Acylphosphatase-like domain-containing protein (CTHT_0009720), Chaetomium thermophilum

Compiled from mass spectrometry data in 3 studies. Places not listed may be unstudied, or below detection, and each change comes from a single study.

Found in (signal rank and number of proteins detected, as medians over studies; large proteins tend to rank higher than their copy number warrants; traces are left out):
- mycelium; #1400 of 3700 (1 study)
- cultured cells; #1700 of 5000 (1 study)

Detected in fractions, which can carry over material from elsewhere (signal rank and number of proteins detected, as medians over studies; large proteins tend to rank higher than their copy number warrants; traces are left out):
- cultured cells, high-molecular-weight SEC fractions; #590 of 3000 (1 study)